# SLC25A24 – Mitochondrial adenyl nucleotide antiporter SLC25A24, Bos taurus

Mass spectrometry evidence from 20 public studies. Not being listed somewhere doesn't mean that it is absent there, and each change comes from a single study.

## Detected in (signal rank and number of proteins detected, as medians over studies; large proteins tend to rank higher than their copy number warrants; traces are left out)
embryo  rank 24 of 1700 (1 study)
8-12 cell embryo  rank 32 of 1600 (1 study)
4-6 cell embryo  rank 36 of 1600 (1 study)
blastocyst  rank 140 of 2200 (2 studies, 70 to 200)
myoblasts  rank 550 of 4800 (1 study)
milk somatic cells  rank 310 of 1500 (1 study)
MDBK cells (Bos taurus with Caprine alphaherpesvirus 1)  rank 470 of 3100 (1 study)
MDBK cells  rank 470 of 3100 (1 study)
oocytes  rank 340 of 700 (2 studies, 320 to 370)
kidney  rank 1100 of 5200 (1 study)
anterior pituitary  rank 940 of 3800 (1 study)
granulosa cells  rank 1000 of 4100 (1 study)
arcuate nucleus  rank 1200 of 4300 (1 study)
rumen epithelium  rank 1100 of 3000 (1 study)
testis  rank 1400 of 4400 (1 study)
peripheral blood lymphocytes  rank 1100 of 1900 (1 study)
cumulus cells  rank 1200 of 2100 (1 study)
soft palate epithelial cells (Bos taurus with Foot-and-mouth disease virus)  rank 1300 of 2400 (1 study)
sperm  rank 1600 of 2500 (1 study)

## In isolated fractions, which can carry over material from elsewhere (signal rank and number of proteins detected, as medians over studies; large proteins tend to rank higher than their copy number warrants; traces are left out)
heart, mitochondria  rank 560 of 3500 (1 study)

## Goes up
corpus luteum of German Fleckvieh dairy cows | estrous cycle day >18 vs day 13-17 (regression) | 2.7-fold (n=8)
primary bovine myoblast lines derived from skeletal muscle and expanded in culture | conventional differentiation medium vs undifferentiated myoblasts in myoblast medium | 1.7-fold (n=2)

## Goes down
pools of 4 in vivo-developed embryos from Holstein donor cows | blastocyst vs 8-12 cell stage | 2.7-fold (n=4)